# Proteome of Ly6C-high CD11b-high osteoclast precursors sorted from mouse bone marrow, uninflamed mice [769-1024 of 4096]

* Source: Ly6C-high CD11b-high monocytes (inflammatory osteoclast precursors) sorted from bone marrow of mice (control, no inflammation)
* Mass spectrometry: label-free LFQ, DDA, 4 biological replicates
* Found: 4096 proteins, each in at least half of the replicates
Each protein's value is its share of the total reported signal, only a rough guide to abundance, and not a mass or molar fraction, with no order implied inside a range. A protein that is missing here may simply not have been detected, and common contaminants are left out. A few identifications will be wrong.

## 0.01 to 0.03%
Abce1 (ATP-binding cassette sub-family E member 1); Acads (Short-chain specific acyl-CoA dehydrogenase, mitochondrial); Acot7 (Cytosolic acyl coenzyme A thioester hydrolase); Acot9/Acot10 (Acyl-coenzyme A thioesterase 9, mitochondrial); Add1 (Alpha-adducin); Add3 (Gamma-adducin); Adh5 (Alcohol dehydrogenase class-3); Adsl (Adenylosuccinate lyase); Aifm1 (Apoptosis-inducing factor 1, mitochondrial); Aldh16a1 (Aldehyde dehydrogenase family 16 member A1); Ankrd44 (Serine/threonine-protein phosphatase 6 regulatory ankyrin repeat subunit B); Anxa11 (Annexin A11); Ap2m1 (AP-2 complex subunit mu); Ap3b1 (AP-3 complex subunit beta-1); Apbb1ip (Amyloid beta A4 precursor protein-binding family B member 1-interacting protein).
Apobr (Apolipoprotein B receptor); Apoe (Apolipoprotein E); Aprt (Adenine phosphoribosyltransferase); Arap1 (Arf-GAP with Rho-GAP domain, ANK repeat and PH domain-containing protein 1); Arf5 (ADP-ribosylation factor 5); Arhgap26 (Rho GTPase-activating protein 26); Arhgef2 (Rho guanine nucleotide exchange factor 2); Arid1a (AT-rich interactive domain-containing protein 1A); Atp1a3 (Sodium/potassium-transporting ATPase subunit alpha-3); Atp1b3 (Sodium/potassium-transporting ATPase subunit beta-3); Atp2a3 (Sarcoplasmic/endoplasmic reticulum calcium ATPase 3); Atp5if1 (ATPase inhibitor, mitochondrial); Atp5me (ATP synthase F(0) complex subunit e, mitochondrial); Atp6v1g1 (V-type proton ATPase subunit G 1); Atp6v1h (V-type proton ATPase subunit H).
Atxn2l (Ataxin-2-like protein); B2m (Beta-2-microglobulin); Baz1b (Tyrosine-protein kinase BAZ1B); Bclaf1 (Bcl-2-associated transcription factor 1); Btf3 (Transcription factor BTF3); Bub3 (Mitotic checkpoint protein BUB3); Calu (Calumenin); Capns1 (Calpain small subunit 1); Cbfb (Core-binding factor subunit beta); Cbl (E3 ubiquitin-protein ligase CBL); Cd44 (CD44 antigen); Cd48 (CD48 antigen); Cdk1 (Cyclin-dependent kinase 1); Chdh (Choline dehydrogenase, mitochondrial); Clta (Clathrin light chain A).
Cpt1a (Carnitine O-palmitoyltransferase 1, liver isoform); Csk (Tyrosine-protein kinase CSK); Csnk2a1 (Casein kinase II subunit alpha); Cstb (Cystatin-B); Ctsh (Pro-cathepsin H); Dazap1 (DAZ-associated protein 1); Dcps (m7GpppX diphosphatase); Dctn1 (Dynactin subunit 1); Dctn2 (Dynactin subunit 2); Ddb1 (DNA damage-binding protein 1); Ddost (Dolichyl-diphosphooligosaccharide--protein glycosyltransferase 48 kDa subunit); Ddx1 (ATP-dependent RNA helicase DDX1); Ddx19a (ATP-dependent RNA helicase DDX19A); Ddx46 (Probable ATP-dependent RNA helicase DDX46); Ddx6 (Probable ATP-dependent RNA helicase DDX6).
Dkc1 (H/ACA ribonucleoprotein complex subunit DKC1); Dlat (Dihydrolipoyllysine-residue acetyltransferase component of pyruvate dehydrogenase complex, mitochondrial); Dlst (Dihydrolipoyllysine-residue succinyltransferase component of 2-oxoglutarate dehydrogenase complex, mitochondrial); Dnaja1 (DnaJ homolog subfamily A member 1); Dnajb11 (DnaJ homolog subfamily B member 11); Dnajc8 (DnaJ homolog subfamily C member 8); Dpp3 (Dipeptidyl peptidase 3); Echs1 (Enoyl-CoA hydratase, mitochondrial); Eef1b (Elongation factor 1-beta); Eif1ax (Eukaryotic translation initiation factor 1A, X-chromosomal); Eif2a (Eukaryotic translation initiation factor 2A); Eif2s2 (Eukaryotic translation initiation factor 2 subunit 2); Eif3d (Eukaryotic translation initiation factor 3 subunit D); Eif3f (Eukaryotic translation initiation factor 3 subunit F); Eif4g2 (Eukaryotic translation initiation factor 4 gamma 2).
Eif5 (Eukaryotic translation initiation factor 5); Eif6 (Eukaryotic translation initiation factor 6); Elmo2 (Engulfment and cell motility protein 2); Erlin1 (Erlin-1); Evl (Ena/VASP-like protein); Farsa (Phenylalanine--tRNA ligase alpha subunit); Farsb (Phenylalanine--tRNA ligase beta subunit); Fes (Tyrosine-protein kinase Fes/Fps); Fkbp1a (Peptidyl-prolyl cis-trans isomerase FKBP1A); Fkbp5 (Peptidyl-prolyl cis-trans isomerase FKBP5); Fyb1 (FYN-binding protein 1); Gcn1 (Stalled ribosome sensor GCN1); Glod4 (Glyoxalase domain-containing protein 4); Gm2a (Ganglioside GM2 activator); Grk2 (Beta-adrenergic receptor kinase 1).
Grn (Progranulin); H1-0 (Histone H1.0); H2-L (H-2 class I histocompatibility antigen, L-D alpha chain); Hck (Tyrosine-protein kinase HCK); Hk1 (Hexokinase-1); Hmga1 (High mobility group protein HMG-I/HMG-Y); Hsd17b10 (3-hydroxyacyl-CoA dehydrogenase type-2); Hsd17b11 (Estradiol 17-beta-dehydrogenase 11); Hsd17b12 (Very-long-chain 3-oxoacyl-CoA reductase); Hsph1 (Heat shock protein 105 kDa); Ide (Insulin-degrading enzyme); Idh3b (Isocitrate dehydrogenase); Ifi30 (Gamma-interferon-inducible lysosomal thiol reductase); Ifi47 (GTP-binding protein); Il16 (Pro-interleukin-16).
Ilf3 (Interleukin enhancer-binding factor 3); Impa1 (Inositol monophosphatase 1); Irag2 (Inositol 1,4,5-triphosphate receptor associated 2); Itgb1 (Integrin beta-1); Itgb7 (Integrin beta-7); Kcnab2 (Voltage-gated potassium channel subunit beta-2); Kif5b (Kinesin-1 heavy chain); Kpna6 (Importin subunit alpha-7); Lamp2 (Lysosome-associated membrane glycoprotein 2); Lman2 (Vesicular integral-membrane protein VIP36); Lrch4 (Leucine-rich repeat and calponin homology domain-containing protein 4); Lypla2 (Acyl-protein thioesterase 2); M6pr (Cation-dependent mannose-6-phosphate receptor); Manf (Mesencephalic astrocyte-derived neurotrophic factor); Mapk3 (Mitogen-activated protein kinase 3).
Mars1 (Methionine--tRNA ligase, cytoplasmic); Mbnl1 (Muscleblind-like protein 1); Mpp1 (55 kDa erythrocyte membrane protein); Mtdh (Protein LYRIC); Mvp (Major vault protein); Myo18a (Unconventional myosin-XVIIIa); Naa15 (N-alpha-acetyltransferase 15, NatA auxiliary subunit); Naca (Nascent polypeptide-associated complex subunit alpha, muscle-specific form); Naga (Alpha-N-acetylgalactosaminidase); Nars1 (Asparagine--tRNA ligase, cytoplasmic); Ncapd2 (Condensin complex subunit 1); Nckap1l (Nck-associated protein 1-like); Ndufa4 (Cytochrome c oxidase subunit NDUFA4); Ndufa8 (NADH dehydrogenase [ubiquinone] 1 alpha subcomplex subunit 8); Ndufv1 (NADH dehydrogenase [ubiquinone] flavoprotein 1, mitochondrial).
Nfkb1 (Nuclear factor NF-kappa-B p105 subunit); Nherf1 (Na(+)/H(+) exchange regulatory cofactor NHE-RF1); Niban2 (Protein Niban 2); Nme1 (Nucleoside diphosphate kinase A); Nolc1 (Nucleolar and coiled-body phosphoprotein 1); Npepps (Puromycin-sensitive aminopeptidase); Nsf (Vesicle-fusing ATPase); Nsun2 (RNA cytosine C(5)-methyltransferase NSUN2); Nup93 (Nuclear pore complex protein Nup93); Nup98 (Nuclear pore complex protein Nup98-Nup96); Oat (Ornithine aminotransferase, mitochondrial); Ola1 (Obg-like ATPase 1); Oxct1 (Succinyl-CoA:3-ketoacid coenzyme A transferase 1, mitochondrial); Pacsin2 (Protein kinase C and casein kinase substrate in neurons protein 2); Pafah1b1 (Platelet-activating factor acetylhydrolase IB subunit beta).
Papss2 (Bifunctional 3'-phosphoadenosine 5'-phosphosulfate synthase 2); Parp14 (Protein mono-ADP-ribosyltransferase PARP14); Pdcd4 (Programmed cell death protein 4); Pdha1 (Pyruvate dehydrogenase E1 component subunit alpha, somatic form, mitochondrial); Pdhb (Pyruvate dehydrogenase E1 component subunit beta, mitochondrial); Pdlim5 (PDZ and LIM domain protein 5); Pds5b (Sister chromatid cohesion protein PDS5 homolog B); Pfkl (ATP-dependent 6-phosphofructokinase, liver type); Pgls (6-phosphogluconolactonase); Picalm (Phosphatidylinositol-binding clathrin assembly protein); Pld1 (Phospholipase D1); Plrg1 (Pleiotropic regulator 1); Pold1 (DNA polymerase delta catalytic subunit); Polr2a (DNA-directed RNA polymerase II subunit RPB1); Polr2b (DNA-directed RNA polymerase II subunit RPB2).
Por (NADPH--cytochrome P450 reductase); Ppid (Peptidyl-prolyl cis-trans isomerase D); Ppm1g (Protein phosphatase 1G); Prmt1 (Protein arginine N-methyltransferase 1); Prpf40a (Pre-mRNA-processing factor 40 homolog A); Prps2 (Ribose-phosphate pyrophosphokinase 2); Prpsap2 (Phosphoribosyl pyrophosphate synthase-associated protein 2); Psma5 (Proteasome subunit alpha type-5); Psmb10 (Proteasome subunit beta type-10); Psmb3 (Proteasome subunit beta type-3); Psmb7 (Proteasome subunit beta type-7); Psmd12 (26S proteasome non-ATPase regulatory subunit 12); Psmd13 (26S proteasome non-ATPase regulatory subunit 13); Psmd6 (26S proteasome non-ATPase regulatory subunit 6); Psmd7 (26S proteasome non-ATPase regulatory subunit 7).
Psmd8 (26S proteasome non-ATPase regulatory subunit 8); Ptpa (Serine/threonine-protein phosphatase 2A activator); Qars1 (Glutamine--tRNA ligase); Rab27a (Ras-related protein Rab-27A); Rab2a (Ras-related protein Rab-2A); Rab6a/Rab6b (Ras-related protein Rab-6A); Rab8b (Ras-related protein Rab-8B); Rad21 (Double-strand-break repair protein rad21 homolog); Rad23b (UV excision repair protein RAD23 homolog B); Ranbp3 (Ran-binding protein 3); Rangap1 (Ran GTPase-activating protein 1); Rasgrp2 (RAS guanyl-releasing protein 2); Raver1 (Ribonucleoprotein PTB-binding 1); Rbm25 (RNA-binding protein 25); Rbm39 (RNA-binding protein 39).
Rcsd1 (CapZ-interacting protein); Reep5 (Receptor expression-enhancing protein 5); Rpia (Ribose-5-phosphate isomerase); Rpl36a (Large ribosomal subunit protein eL42); Rpl38 (Large ribosomal subunit protein eL38); Rps15 (Small ribosomal subunit protein uS19); Rps21 (Small ribosomal subunit protein eS21); Rps27l (Small ribosomal subunit protein eS27-like); Rps28 (Small ribosomal subunit protein eS28); Rsl1d1 (Ribosomal L1 domain-containing protein 1); Rsu1 (Ras suppressor protein 1); Scp2 (Sterol carrier protein 2); Sf3a3 (Splicing factor 3A subunit 3); Sgpl1 (Sphingosine-1-phosphate lyase 1); Smarcc1 (SWI/SNF complex subunit SMARCC1).
Smarcc2 (SWI/SNF complex subunit SMARCC2); Snrnp40 (U5 small nuclear ribonucleoprotein 40 kDa protein); Snrpa (U1 small nuclear ribonucleoprotein A); Snu13 (NHP2-like protein 1); Snx1 (Sorting nexin-1); Snx3 (Sorting nexin-3); Spn (Leukosialin); Srm (Spermidine synthase); Srp68 (Signal recognition particle subunit SRP68); Srp72 (Signal recognition particle subunit SRP72); Srsf5 (Serine/arginine-rich splicing factor 5); Stag2 (Cohesin subunit SA-2); Sting1 (Stimulator of interferon genes protein); Stk26 (Serine/threonine-protein kinase 26); Strap (Serine-threonine kinase receptor-associated protein).
Stt3a (Dolichyl-diphosphooligosaccharide--protein glycosyltransferase subunit STT3A); Stxbp2 (Syntaxin-binding protein 2); Sucla2 (Succinate--CoA ligase [ADP-forming] subunit beta, mitochondrial); Supt5h (Transcription elongation factor SPT5); Tcea1 (Transcription elongation factor A protein 1); Tcirg1 (V-type proton ATPase subunit a); Tecr (Very-long-chain enoyl-CoA reductase); Tmed2 (Transmembrane emp24 domain-containing protein 2); Tom1 (Target of Myb1 membrane trafficking protein); Tomm34 (Mitochondrial import receptor subunit TOM34); Trap1 (Heat shock protein 75 kDa, mitochondrial); Txnl1 (Thioredoxin-like protein 1); U2surp (U2 snRNP-associated SURP motif-containing protein); Ubap2l (Ubiquitin-associated protein 2-like); Ube2i (SUMO-conjugating enzyme UBC9).
Ube2v1 (Ubiquitin-conjugating enzyme E2 variant 1); Ubr4 (E3 ubiquitin-protein ligase UBR4); Ugp2 (UTP--glucose-1-phosphate uridylyltransferase); Umps (Uridine 5'-monophosphate synthase); Uqcrq (Cytochrome b-c1 complex subunit 8); Uso1 (General vesicular transport factor p115); Usp14 (Ubiquitin carboxyl-terminal hydrolase 14); Usp7 (Ubiquitin carboxyl-terminal hydrolase 7); Vdac3 (Non-selective voltage-gated ion channel VDAC3); Vps52 (Vacuolar protein sorting-associated protein 52 homolog); Wars1 (Tryptophan--tRNA ligase, cytoplasmic); Was (Actin nucleation-promoting factor WAS); Wdr5 (WD repeat-containing protein 5); Wipf1 (WAS/WASL-interacting protein family member 1); Xrn2 (5'-3' exoribonuclease 2).
Ywhaq (14-3-3 protein theta).